## rac3b, Rac family small GTPase 3b, Danio rerio

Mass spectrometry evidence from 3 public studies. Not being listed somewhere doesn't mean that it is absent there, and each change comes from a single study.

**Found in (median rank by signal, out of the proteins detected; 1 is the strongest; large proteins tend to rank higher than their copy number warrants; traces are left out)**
- embryo  rank 1900 of 4600 (2 studies, 480 to 3300)

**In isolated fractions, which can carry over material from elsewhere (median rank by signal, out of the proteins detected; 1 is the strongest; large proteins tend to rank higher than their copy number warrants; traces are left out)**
- lens, nucleus  rank 310 of 1500 (1 study)

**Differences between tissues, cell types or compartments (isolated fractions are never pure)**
- lens of adult wild-type AB zebrafish; lens nucleus vs lens cortex: 3.1-fold higher (n=3)